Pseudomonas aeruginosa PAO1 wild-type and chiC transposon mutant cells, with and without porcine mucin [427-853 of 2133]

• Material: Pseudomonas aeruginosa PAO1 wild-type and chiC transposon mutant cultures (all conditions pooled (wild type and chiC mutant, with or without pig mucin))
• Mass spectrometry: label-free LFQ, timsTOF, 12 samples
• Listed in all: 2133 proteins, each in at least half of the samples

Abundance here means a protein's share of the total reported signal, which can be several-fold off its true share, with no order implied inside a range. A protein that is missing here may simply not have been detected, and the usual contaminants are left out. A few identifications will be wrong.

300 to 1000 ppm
• Alanine racemase, biosynthetic (alr) [Q9HUN4]
• Ornithine carbamoyltransferase, anabolic (argF) [P11724]
• Arginine biosynthesis bifunctional protein ArgJ (argJ) [Q9HW04]
• Arginine--tRNA ligase (argS) [Q9HUC8]
• 3-dehydroquinate synthase (aroB) [P34002]
• Aspartate ammonia-lyase (aspA) [Q9HTD7]
• Outer membrane protein assembly factor BamB (bamB) [Q9HXJ7]
• NAD/NADP-dependent betaine aldehyde dehydrogenase (betB) [Q9HTJ1]
• Chitin-binding protein CbpD (cbpD) [Q9I589]
• Chaperone protein ClpB (clpB) [Q9HVN5]
• ATP-dependent Clp protease proteolytic subunit 2 (clpP2) [Q9HYR9]
• Cytosine deaminase (codA) [Q9I680]
• Exodeoxyribonuclease III (crc) [G3XDB0]
• Cytochrome c5 (cycB) [Q9HTQ4]
• D-alanine--D-alanine ligase B (ddlB) [Q9LCT6]
• RNA polymerase-binding transcription factor DksA (dksA) [G3XD14]
• Thiol:disulfide interchange protein (dsbC) [G3XD17]
• Iron-sulfur cluster insertion protein ErpA (erpA) [Q9I5Q6]
• B-type flagellar hook-associated protein 2 (fliD) [Q9K3C5]
• Methionyl-tRNA formyltransferase (fmt) [O85732]
• Ferripyoverdine receptor (fpvA) [P48632]
• Fumarate hydratase class II 1 (fumC1) [Q9I587]
• Glycine cleavage system H protein 1 (gcvH1) [Q9I136]
• Aminomethyltransferase (gcvT) [Q9HTX5]
• Phosphoglucosamine mutase (glmM) [Q9HV50]
• Glutamine--fructose-6-phosphate aminotransferase [isomerizing] (glmS) [Q9HT25]
• Bifunctional protein GlmU (glmU) [Q9HT22]
• Serine hydroxymethyltransferase 2 (glyA2) [Q9I138]
• Glycine--tRNA ligase alpha subunit (glyQ) [Q9I7B7]
• Glycine--tRNA ligase beta subunit (glyS) [Q9I7B8]
• GDP-mannose 4,6-dehydratase (gmd) [Q51366]
• 2,3-bisphosphoglycerate-independent phosphoglycerate mutase (gpmI) [Q9HU53]
• DNA gyrase subunit A (gyrA) [P48372]
• Uroporphyrinogen decarboxylase (hemE) [P95458]
• Protein HflC (hflC) [Q9HUM3]
• Protein HflK (hflK) [Q9HUM2]
• Histidinol-phosphate aminotransferase 1 (hisC1) [Q9HVX0]
• Histidinol-phosphate aminotransferase 2 (hisC2) [Q9HZ68]
• Imidazole glycerol phosphate synthase subunit hisF1 (hisF1) [Q9HU44]
• 4-hydroxyphenylpyruvate dioxygenase (hpd) [Q9I576]
• Chaperone protein HtpG (htpG) [Q9I3C5]
• Urocanate hydratase (hutU) [Q9HU83]
• L-threonine dehydratase (ilvA1) [Q9I6G0]
• Acetolactate synthase (ilvH) [Q9HVA1]
• Iron-sulfur cluster assembly scaffold protein IscU (iscU) [Q9HXI9]
• 4-hydroxy-3-methylbut-2-en-1-yl diphosphate synthase (flavodoxin) (ispG) [Q9HXJ4]
• 2-dehydro-3-deoxyphosphooctonate aldolase (kdsA) [Q9ZFK4]
• LPS-assembly protein LptD (lptD) [Q9I5U2]
• LPS-assembly lipoprotein LptE (lptE) [Q9HX32]
• Lipotoxon F, LptF (lptF) [Q9HXU8]
• Lipopolysaccharide export system protein LptH (lptH) [Q9HVV7]
• Diaminopimelate decarboxylase (lysA) [P19572]
• Aspartokinase (lysC) [O69077]
• Lysine--tRNA ligase (lysS) [Q9HXU0]
• Methionine aminopeptidase (map) [Q9HXY1]
• Methionine--tRNA ligase (metG) [Q9HYC7]
• Homocysteine synthase (metY) [Q9HUE4]
• Multidrug resistance protein MexA (mexA) [P52477]
• Multidrug resistance protein MexB (mexB) [P52002]
• Tungstate/molybdate/chromate-binding protein ModA (modA) [Q9I2N2]
• Methylthioribose-1-phosphate isomerase (mtnA) [Q9HZ65]
• Sigma factor AlgU regulatory protein MucB (mucB) [P38108]
• Periplasmic serine endoprotease DegP-like (mucD) [G3XD20]
• Quinolinate synthase (nadA) [Q9I4W9]
• Nicotinate-nucleotide pyrophosphorylase [carboxylating] (nadC) [P30819]
• Respiratory nitrate reductase beta chain (narH) [G3XD87]
• Fe/S biogenesis protein NfuA (nfuA) [Q9I2P8]
• Denitrification regulatory protein NirQ (nirQ) [Q51481]
• Ribonucleoside-diphosphate reductase subunit beta (nrdB) [Q9I4I2]
• Nonspecific ribonucleoside hydrolase (nuh) [Q9I6Y9]
• NADH-quinone oxidoreductase subunit E (nuoE) [Q9I0J8]
• NADH-quinone oxidoreductase subunit G (nuoG) [Q9I0J6]
• Transcription termination/antitermination protein NusG (nusG) [Q9HWC4]
• Osmotically inducible lipoprotein OsmE (osmE) [Q9HUT7]
• DUF1993 domain-containing protein (PA0055) [Q9I777]
• Gly-zipper_Omp domain-containing protein (PA0070) [Q9I762]
• Hemolysin (PA0122) [Q9I710]
• CMD domain-containing protein (PA0269) [Q9I6M1]
• FAD-binding PCMH-type domain-containing protein (PA0317) [Q9I6H4]
• CoA transferase (PA0446) [Q9I672]
• DUF2780 domain-containing protein (PA0460) [Q9I658]
• AAA_PrkA domain-containing protein (PA0588) [Q9I5U9]
• OsmC family protein (PA0653) [G3XDA4]
• Probable enoyl-CoA hydratase/isomerase (PA0744) [Q9I5I5]
• Aconitate hydratase (PA0794) [Q9I5E4]
• OmpA-like domain-containing protein (PA0833) [Q9I5A7]
• DUF2059 domain-containing protein (PA0856) [Q9I585]
• Topoisomerase II (PA0900) [G3XCX8]
• Outer membrane protein assembly factor BamC (PA1011) [Q9I4W2]
• Uncharacterized protein (PA1228) [Q9I4B0]
• Amino acid ABC transporter periplasmic binding protein (PA1260) [Q9I484]
• Probable purine-binding chemotaxis protein (PA1464) [G3XD72]
• Zn_protease domain-containing protein (PA1768) [Q9I2X1]
• Probable enoyl-CoA hydratase/isomerase (PA1821) [Q9I2S4]
• Peptidase inhibitor I78 family protein (PA1969) [Q9I2D5]
• Probable aldehyde dehydrogenase (PA2378) [Q9I1A1]
• Isocitrate lyase (PA2634) [Q9I0K4]
• AB hydrolase-1 domain-containing protein (PA2764) [Q9I079]
• Uncharacterized isomerase PA2770 (PA2770) [Q9I073]
• VacJ family lipoprotein (PA2800) [Q9I043]
• Probable glutathione S-transferase (PA2813) [Q9I030]
• Electron transfer flavoprotein-ubiquinone oxidoreductase (PA2953) [Q9HZP5]
• Peptidoglycan-binding protein CsiV (PA3003) [Q9HZK2]
• S-methyl-5'-thioinosine phosphorylase (PA3004) [Q9HZK1]
• 2-dehydro-3-deoxy-phosphogluconate aldolase (PA3131) [Q9HZ93]
• S-formylglutathione hydrolase (PA3628) [Q9HY02]
• Probable aminotransferase (PA3659) [Q9HXY0]
• Probable FMN oxidoreductase (PA3723) [Q9HXR8]
• Uncharacterized protein PA3753 (PA3753) [P40882]
• Copper chaperone PCu(A)C (PA3785) [Q9HXL0]
• Probable aminotransferase (PA3798) [Q9HXJ9]
• Probable ATP-binding component of ABC transporter (PA3838) [Q9HXG6]
• Methionine ABC transporter substrate-binding protein (PA3931) [Q9HX85]
• Lactamase_B domain-containing protein (PA4348) [Q9HW53]
• DUF2470 domain-containing protein (PA4388) [Q9HW16]
• Penicillin-binding protein activator (PA4423) [Q9HVZ2]
• Probable cytochrome c1 (PA4429) [Q9HVY6]
• Probable oxidoreductase (PA4434) [Q9HVY1]
• GTP cyclohydrolase 1 type 2 homolog (PA4445) [Q9HVX2]
• 3-deoxy-D-manno-octulosonate 8-phosphate phosphatase KdsC (PA4458) [Q9HVV9]
• Metalloprotease TldD (PA4474) [Q9HVU7]
• Secreted protein (PA4643) [Q9HVE9]
• Renalase (PA4657) [Q9HVD5]
• Probable TonB-dependent receptor (PA4675) [Q9HVC0]
• BON domain-containing protein (PA4739) [Q9HV60]
• Oxaloacetate decarboxylase (PA4872) [Q9HUU1]
• Proline iminopeptidase (PA5080) [Q9HUA3]
• PBPb domain-containing protein (PA5139) [Q9HU45]
• Potassium binding protein Kbp (PA5178) [Q9HU11]
• OpuAC domain-containing protein (PA5378) [Q9HTI6]
• Biotin carboxylase (PA5436) [Q9HTD0]
• Isochorismatase domain-containing protein (PA5507) [Q9HT66]
• Pyridoxine 5'-phosphate synthase (pdxJ) [Q9I5G5]
• Aminopeptidase P (pepP) [Q9HTW6]
• Heme-transport protein, PhuT (phuT) [Q9HV90]
• PKHD-type hydroxylase PiuC (piuC) [Q9HVQ7]
• PmbA protein (pmbA) [Q9HVU9]
• Transcriptional regulatory protein PmpR (pmpR) [Q51423]
• Nicotinate phosphoribosyltransferase 1 (pncB1) [Q9HUP4]
• Gamma-glutamyl phosphate reductase (proA) [Q9HX20]
• Phosphate-binding protein PstS (pstS) [G3XDA8]
• Amidophosphoribosyltransferase (purF) [Q51342]
• Bifunctional purine biosynthesis protein PurH (purH) [Q9HUV9]
• Phosphoribosylformylglycinamidine cyclo-ligase (purM) [Q9I513]
• Uridylate kinase (pyrH) [O82852]
• Quinone oxidoreductase (qor) [P43903]
• Thiosulfate sulfurtransferase (rhdA) [Q9HUK9]
• Transcription termination factor Rho (rho) [Q9HTV1]
• Riboflavin synthase alpha chain (ribC) [Q9HWX3]
• Glucose-1-phosphate thymidylyltransferase (rmlA) [Q9HU22]
• dTDP-glucose 4,6-dehydratase (rmlB) [Q9HU24]
• Ribonuclease R (rnr) [Q9HUM7]
• Large ribosomal subunit protein uL30 (rpmD) [Q9HWF3]
• DNA-directed RNA polymerase subunit omega (rpoZ) [Q9HTM1]
• Serine--tRNA ligase (serS) [Q9I0M6]
• Chromosome partitioning protein Soj (soj) [Q9HT11]
• Biosynthetic arginine decarboxylase (speA) [Q9HUX1]
• Ornithine decarboxylase (speC) [Q9HVQ3]
• Phosphomethylpyrimidine kinase (thiD) [Q9HX41]
• Phosphoserine phosphatase ThrH (thrH) [Q9I2Y2]
• Tol-Pal system protein TolB (tolB) [P50601]
• DNA topoisomerase 1 (topA) [Q9HZJ5]
• Uracil phosphoribosyltransferase (upp) [Q9HVE6]
• UvrABC system protein A (uvrA) [Q9HWG0]

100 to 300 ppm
• Acetyl-coenzyme A carboxylase carboxyl transferase subunit alpha (accA) [Q9HXZ2]
• Acetyl-coenzyme A carboxylase carboxyl transferase subunit beta (accD) [Q9HZA7]
• Acetyl-coenzyme A synthetase 2 (acsA2) [Q9HV66]
• S-(hydroxymethyl)glutathione dehydrogenase (adhC) [Q9HY01]
• Rubredoxin-NAD(+) reductase (alkT) [Q9HTK9]
• DNA-binding dual transcriptional regulator OmpR (amgR) [Q9HTY9]
• Argininosuccinate synthase (argG) [Q9HY84]
• ADP-ribose diphosphatase (aspP) [Q9HUJ4]
• Succinylglutamate desuccinylase (astE) [O50177]
• ATP synthase subunit a (atpB) [Q9HT14]
• ATP synthase subunit b (atpF) [Q9HT16]
• Outer membrane protein assembly factor BamD (bamD) [P33641]
• 2-oxoisovalerate dehydrogenase subunit alpha (bkdA1) [Q9I1M2]
• 2-oxoisovalerate dehydrogenase subunit beta (bkdA2) [Q9I1M1]
• Lipoamide acyltransferase component of branched-chain alpha-keto acid dehydrogenase complex (bkdB) [Q9I1M0]
• Cytochrome c4 (cc4) [P00106]
• Cytochrome c oxidase, cbb3-type, CcoO subunit (ccoO1) [Q9I3G4]
• Cbb3-type cytochrome c oxidase subunit (ccoP1) [Q9I3G5]
• Chemotaxis protein CheY (cheY) [Q51455]
• Chitinase (chiC) [Q9I1H5]
• ATP-dependent Clp protease adapter protein ClpS (clpS) [Q9I0L7]
• ATP-dependent Clp protease ATP-binding subunit ClpX (clpX) [Q9I2U0]
• 3,5-cyclic adenosine monophosphate phosphodiesterase CpdA (cpdA) [Q9HUJ6]
• Cell division coordinator CpoB (cpoB) [G3XDB2]
• Cold shock-like protein CspD (cspD) [Q9I0L6]
• Translational regulator CsrA (csrA) [O69078]
• Sulfite reductase (cysI) [Q9I2Q7]
• Serine-type D-Ala-D-Ala carboxypeptidase (dacC) [G3XD74]
• Alanine racemase, catabolic (dadX) [Q9HTQ2]
• Succinyl-diaminopimelate desuccinylase (dapE) [Q9I4H5]
• Dual-action ribosomal maturation protein DarP (darP) [Q9HVU8]
• NAD(P)H-dependent anabolic L-arginine dehydrogenase DauB (dauB) [Q9HXE4]
• ATP-dependent RNA helicase DeaD (deaD) [Q9I003]
• Peptide deformylase (def) [Q9I7A8]
• D-erythrose 4-phosphate dehydrogenase (epd) [Q9I5Y5]
• Energy-dependent translational throttle protein EttA (ettA) [Q9HVJ1]
• Enoyl-[acyl-carrier-protein] reductase [NADH] FabI (fabI) [Q9ZFE4]
• Enoyl-[acyl-carrier-protein] reductase [NADH] (fabV) [Q9HZP8]
• Long-chain-fatty-acid--CoA ligase (fadD1) [Q9HYU4]
• Fructose-1,6-bisphosphatase class 1 (fbp) [Q9HU73]
• Glutathione-independent formaldehyde dehydrogenase (fdhA) [Q9HTE3]
• 2Fe-2S ferredoxin (fdx) [Q51383]
• Dihydroneopterin triphosphate 2'-epimerase (folX) [Q9HYG7]
• Elongation factor G 2 (fusB) [Q9I244]
• UTP--glucose-1-phosphate uridylyltransferase (galU) [Q9I291]
• Protein/nucleic acid deglycase HchA (hchA) [Q9I4K0]
• 1-(5-phosphoribosyl)-5-[(5-phosphoribosylamino)methylideneamino] imidazole-4-carboxamide isomerase (hisA) [Q9HU43]
• ADP-L-glycero-D-manno-heptose-6-epimerase (hldD) [Q9HYQ8]
• Flavohemoprotein (hmp) [Q9I0H4]
• Integration host factor subunit alpha (ihfA) [Q51472]
• Acetolactate synthase (ilvI) [Q9HVA0]
• Translation initiation factor IF-2 (infB) [Q9HV55]
• Iron-binding protein IscA (iscA) [Q9HXJ0]
• Tryptophan 2,3-dioxygenase (kynA) [Q9I0Q7]
• Leucine dehydrogenase (ldh) [Q9HYI7]
• 3-hydroxy-3-isohexenylglutaryl-CoA/hydroxy-methylglutaryl-CoA lyase (liuE) [Q9I2A0]
• Acyl-[acyl-carrier-protein]--UDP-N-acetylglucosamine O-acyltransferase (lpxA) [Q9X6P4]
• UDP-3-O-acyl-N-acetylglucosamine deacetylase (lpxC) [P47205]
• Maleylacetoacetate isomerase (maiA) [P57109]
• Resistance-Nodulation-Cell Division (RND) multidrug efflux membrane fusion protein MexE (mexE) [Q9I0Y9]
• Cell division inhibitor MinD (minD) [Q9HYZ6]
• Cell division topological specificity factor (minE) [Q9HYZ5]
• Membrane-bound lysozyme inhibitor of C-type lysozyme (mliC) [Q9I574]
• 3-hydroxyisobutyrate dehydrogenase (mmsB) [P28811]
• Molybdopterin converting factor, small subunit (moaD) [Q9HX96]
• Molybdopterin molybdenumtransferase (moeA2) [Q9HZH8]
• Probable malate:quinone oxidoreductase 2 (mqo2) [Q9HVF1]
• Peptide methionine sulfoxide reductase MsrA (msrA) [Q9HUF1]
• Methylthioribulose-1-phosphate dehydratase (mtnB) [Q9I342]
• Acireductone dioxygenase (mtnD) [Q9I341]
• N-acetylmuramic acid 6-phosphate phosphatase (mupP) [Q9HZ62]
• UDP-N-acetylmuramoyl-tripeptide--D-alanyl-D-alanine ligase (murF) [Q9HVZ7]
• NH(3)-dependent NAD(+) synthetase (nadE) [Q9HUP3]
• Cytochrome c-551 (nirM) [P00099]
• Dihydro-heme d1 dehydrogenase (nirN) [Q9I609]
• Nitronate monooxygenase (nmoA) [Q9HWH9]
• Nitric oxide reductase subunit B (norB) [Q59647]
• Nitric oxide reductase subunit C (norC) [Q59646]
• NADH-quinone oxidoreductase subunit B (nuoB) [Q9I0K0]
• NADH-quinone oxidoreductase subunit C/D (nuoC) [Q9I0J9]
• Transcription termination/antitermination protein NusA (nusA) [Q9HV54]
• Outer membrane protein assembly factor BamA (opr86) [Q9HXY4]
• Oligoribonuclease (orn) [P57665]
• Osmotically inducible protein OsmC (osmC) [Q9I773]
• LysM domain-containing protein (PA0020) [Q9I7A7]
• DUF1161 domain-containing protein (PA0039) [Q9I793]
• Gamma carbonic anhydrase family protein (PA0066) [Q9I766]
• Uncharacterized protein (PA0068) [Q9I764]
• Protein YjdM (PA0128) [Q9I704]
• PUA domain-containing protein (PA0354) [Q9I6D9]
• Insulinase family protein (PA0371) [Q9I6C3]
• Probable zinc protease (PA0372) [Q9I6C2]
• dITP/XTP pyrophosphatase (PA0387) [Q9I6A8]
• Pyridoxal phosphate homeostasis protein (PA0394) [P24562]
• Cystathionine beta-synthase (PA0399) [Q9I6A1]
• LemA family protein (PA0537) [Q9I5Z9]
• Probable HIT family protein (PA0656) [Q9I5R5]
• Probable acyl-CoA dehydrogenase (PA0746) [Q9I5I3]
• Probable aldehyde dehydrogenase (PA0747) [Q9I5I2]
• 2-methylaconitate cis-trans isomerase PrpF (PA0793) [Q9I5E5]
• Lactamase_B domain-containing protein (PA0832) [Q9I5A8]
• Succinylglutamate desuccinylase/Aspartoacylase catalytic domain-containing protein (PA0891) [G3XCZ4]
• Beta_elim_lyase domain-containing protein (PA0902) [G3XD13]
• DUF2058 domain-containing protein (PA0937) [Q9I521]
• Probable outer membrane protein (PA1041) [Q9I4T3]
• PALP domain-containing protein (PA1061) [Q9I4R3]
• Lipoprotein (PA1064) [Q9I4R0]
• Probable short-chain dehydrogenase (PA1066) [Q9I4Q8]
• Acetyl-CoA carboxylase alpha subunit (PA1076) [Q9I4Q3]
• Probable oxidoreductase (PA1127) [Q9I4K8]
• Cupin type-2 domain-containing protein (PA1140) [Q9I4J5]
• DUF1857 family protein (PA1206) [Q9I4D2]
• 4-hydroxyproline 2-epimerase (PA1268) [Q9I476]
• Glutathione peroxidase (PA1287) [Q9I457]
• Probable oligopeptidase (PA1304) [Q9I440]
• Glutamine amidotransferase type-2 domain-containing protein (PA1307) [Q9I437]
• Amino acid ABC transporter ATP binding protein (PA1339) [Q9I405]
• Amino acid ABC transporter membrane protein (PA1340) [Q9I404]
• Amino acid ABC transporter membrane protein (PA1341) [Q9I403]
• Probable short-chain dehydrogenase (PA1470) [Q9I3P2]
• NodB homology domain-containing protein (PA1517) [Q9I3J6]
• Probable transcriptional regulator (PA1520) [Q9I3J3]
• Guanine deaminase (PA1521) [Q9I3J2]
• Nucleoid-associated protein PA1533 (PA1533) [Q9I3I0]
• Probable 3-hydroxyisobutyrate dehydrogenase (PA1576) [Q9I3E1]
• Putative esterase PA1618 (PA1618) [Q9I3A4]
• Glutathione S-transferase (PA1623) [Q9I399]
• Macro domain-containing protein (PA1746) [Q9I2Z1]
• N-acetyltransferase domain-containing protein (PA1749) [Q9I2Y8]
• Phospho-2-dehydro-3-deoxyheptonate aldolase (PA1750) [Q9I2Y7]
• Probable binding protein component of ABC transporter (PA1810) [Q9I2T4]
• APH domain-containing protein (PA1829) [Q9I2R6]
• DUF4354 family protein (PA1934) [Q9I2H0]
• Cysteine protease (PA2044) [Q9I271]
• Probable carbamoyl transferase (PA2069) [Q9I246]
• PKS_ER domain-containing protein (PA2197) [Q9I1S0]
• CMD domain-containing protein (PA2331) [Q9I1E7]
• Probable oxidoreductase (PA2379) [Q9I1A0]
• Probable adhesion protein (PA2407) [Q9I174]
• Cytochrome c domain-containing protein (PA2481) [Q9I101]
• RcnB family protein (PA2562) [Q9I0S3]
• ProQ domain-containing protein (PA2582) [Q9I0Q4]
• 6-carboxy-5,6,7,8-tetrahydropterin synthase (PA2666) [Q9I0H2]
• Site-specific DNA-methyltransferase (adenine-specific) (PA2735) [Q9I0A7]
• Uncharacterized protein (PA2959) [Q9HZN9]
• 7-methyl-GTP pyrophosphatase (PA2972) [Q9HZN2]
• Probable porin (PA3038) [Q9HZH0]
• DUF883 domain-containing protein (PA3040) [Q9HZG8]
• Amidohydro-rel domain-containing protein (PA3170) [Q9HZ64]
• Probable ATP-binding component of ABC transporter (PA3187) [Q9HZ51]
• YCII domain-containing protein (PA3202) [Q9HZ38]
• Putative NAD(P)H nitroreductase (PA3208) [Q9HZ32]
• ABC transporter substrate-binding protein (PA3250) [Q9HYZ0]
• N-acetyltransferase domain-containing protein (PA3270) [Q9HYX1]
• MaoC-like domain-containing protein (PA3302) [G3XD52]
• Uncharacterized protein PA3435 (PA3435) [Q9HYH1]
• DUF1244 domain-containing protein (PA3440) [Q9HYG6]
• RibD_C domain-containing protein (PA3469) [Q9HYD7]
• CinA domain-containing protein (PA3618) [Q9HY10]
• Lipoprotein (PA3674) [Q9HXW6]
• DUF4197 domain-containing protein (PA3675) [Q9HXW5]
• DUF4398 domain-containing protein (PA3691) [Q9HXU9]
• Lipoprotein (PA3698) [Q9HXU2]
• Tellurite resistance TerB family protein (PA3712) [Q9HXS9]
• YaeQ family protein (PA3726) [Q9HXR6]
• PspA/IM30 family protein (PA3731) [Q9HXR1]
• NGG1p interacting factor NIF3 (PA3762) [Q9HXN3]
• M23 family metallopeptidase (PA3787) [Q9HXK8]
• CN hydrolase domain-containing protein (PA3797) [Q9HXK0]
• Probable amino acid-binding protein (PA3858) [Q9HXE8]
• Probable amino acid binding protein (PA3865) [Q9HXE1]
• Probable medium-chain acyl-CoA ligase (PA3924) [Q9HX89]
• Probable acyl-CoA dehydrogenase (PA3972) [Q9HX44]
• DUF1820 family protein (PA3979) [Q9HX39]
• FecR domain-containing protein (PA4035) [Q9HWZ2]
• Probable thioredoxin (PA4061) [Q9HWW7]
• Probable transcriptional regulator (PA4135) [Q9HWP6]
• Amidase domain-containing protein (PA4163) [Q9HWL8]
• Probable acetolactate synthase large subunit (PA4180) [Q9HWK1]
• UspA domain-containing protein (PA4352) [Q9HW49]
• BON domain-containing protein (PA4426) [Q9HVY9]
• Cytochrome b (PA4430) [Q9HVY5]
• Ribosome hibernation promoting factor (PA4463) [Q9HVV5]
• Probable binding protein component of ABC transporter (PA4502) [Q9HVR9]
• Purine nucleoside phosphorylase PA4543 (PA4543) [P33663]
• CreA protein (PA4564) [Q9HVM0]
• Endopeptidase La (PA4576) [Q9HVK8]
• Ferredoxin--NADP reductase (PA4615) [Q9HVH6]
• Peptidase_M48 domain-containing protein (PA4632) [Q9HVF9]
• Aminopeptidase (PA4642) [Q9HVF0]
• DUF411 domain-containing protein (PA4714) [Q9HV84]
• Probable RNA-binding protein PA4753 (PA4753) [P95453]
• Nudix hydrolase domain-containing protein (PA4916) [Q9HUP7]
• Cytokinin riboside 5'-monophosphate phosphoribohydrolase (PA4923) [P48636]
• PBPb domain-containing protein (PA5137) [Q9HU47]
• PBPb domain-containing protein (PA5138) [Q9HU46]
• Probable nitroreductase (PA5190) [Q9HTZ9]
• Murein tetrapeptide carboxypeptidase (PA5198) [Q9HTZ1]
• Cupin_3 domain-containing protein (PA5314) [Q9HTP0]
• HotDog ACOT-type domain-containing protein (PA5371) [Q9HTJ3]
• Amino acid abc transporter substrate-binding paat family protein (PA5472) [Q9HT98]
• Acetyltransferase PA5475 (PA5475) [Q9HT95]
• Probable aminotransferase (PA5523) [Q9HT50]
• Beta-ketoadipate enol-lactone hydrolase (pcaD) [Q9I6Q7]
• 4-hydroxythreonine-4-phosphate dehydrogenase (pdxA) [Q9I5U4]
• Erythronate-4-phosphate dehydrogenase (pdxB) [Q9I3W9]
• Pyridoxal kinase PdxY (pdxY) [Q9HT57]
• Bifunctional chorismate mutase/prephenate dehydratase (pheA) [Q9HZ67]
• Cyclohexadienyl dehydratase (pheC) [Q01269]
• Phenylalanine--tRNA ligase beta subunit (pheT) [Q9I0A4]
• Type IV pilus assembly protein PilF (pilF) [Q9HXJ2]
• Protein PilG (pilG) [P46384]
• Type IV pilus biogenesis factor PilY1 (pilY1) [Q9HVM8]
• Phosphoenolpyruvate carboxylase (ppc) [Q9HXV3]
• Peptidyl-prolyl cis-trans isomerase D (ppiD) [Q9I2T8]
• 2-heptyl-4(1H)-quinolone synthase subunit PqsB (pqsB) [Q9I4X2]
• 2-heptyl-4(1H)-quinolone synthase subunit PqsC (pqsC) [Q9I4X1]
• Protein activator (pra) [G3XDA9]
• Periplasmic tail-specific protease (prc) [Q9HYY3]
• Peptide chain release factor 3 (prfC) [Q9HXB0]
• 2-methylisocitrate lyase (prpB) [Q9I5E2]
• Phosphatidylserine decarboxylase proenzyme (psd) [Q9HUK8]
• Phosphate acetyltransferase (pta) [Q9I5A5]
• Nitrogen regulatory protein (ptsN) [Q9HVV4]
• Adenylosuccinate lyase (purB) [Q9I0K9]
• Phosphoribosylaminoimidazole-succinocarboxamide synthase (purC) [Q9I4W0]
• Bifunctional protein PutA (putA) [Q9I5F6]
• PvdN (pvdN) [G3XCY5]
• Orotidine 5'-phosphate decarboxylase (pyrF) [Q59654]
• RNA polymerase-associated protein RapA (rapA) [Q9HYT6]
• GTP cyclohydrolase-2 (ribA) [Q9HWY1]
• Riboflavin biosynthesis protein (ribF) [Q9HVM3]
• Ribosome modulation factor (rmf) [Q9HZF9]
• Ribonuclease E (rne) [Q9HZM8]
• Nucleoside diphosphate kinase regulator (rnk) [Q9HTS6]
• Ribose-5-phosphate isomerase A (rpiA) [Q9I6G1]
• Large ribosomal subunit protein bL35 (rpmI) [Q9I0A1]
• RNA polymerase sigma factor RpoD (rpoD) [P26480]
• Ribosomal silencing factor RsfS (rsfS) [Q9HX22]
• Sulfate-binding protein (sbp) [Q9I6K7]
• Succinate dehydrogenase cytochrome b556 subunit (sdhC) [Q9I3D7]
• Succinate dehydrogenase hydrophobic membrane anchor subunit (sdhD) [Q9I3D6]
• Protein translocase subunit SecD (secD) [Q9HXI1]
• Protein translocase subunit SecF (secF) [Q9HXI2]
• Protein translocase subunit SecY (secY) [Q9HWF5]
• SsrA-binding protein (smpB) [Q9HV40]
• Spermidine dehydrogenase, SpdH (spdH) [Q9HXS8]
• Stringent starvation protein A (sspA) [Q9HVY7]
• 5'-nucleotidase SurE (surE) [Q9HY05]
• Phosphomethylpyrimidine synthase (thiC) [Q9HUJ2]
• Threonine--tRNA ligase (thrS) [Q9I099]
• Tol-Pal system protein TolQ (tolQ) [P50598]
• Tryptophan synthase beta chain (trpB) [P07345]
• Indole-3-glycerol phosphate synthase (trpC) [P20577]
• Anthranilate phosphoribosyltransferase (trpD) [P20574]
• Tryptophan--tRNA ligase (trpS) [Q9HVX6]
• Thioredoxin reductase (trxB2) [Q9I592]
• 50S ribosomal subunit assembly factor BipA (typA) [Q9HU67]
• 3-octaprenyl-4-hydroxybenzoate carboxy-lyase (ubiD) [Q9HTV3]
• Valine--tRNA ligase (valS) [Q9HXH0]
• UDP-2,3-diacetamido-2,3-dideoxy-D-glucuronate 2-epimerase (wbpI) [G3XD61]
• Sec translocon accessory complex subunit YajC (yajC) [Q9HXI0]
• Membrane protein insertase YidC (yidC) [Q9HT06]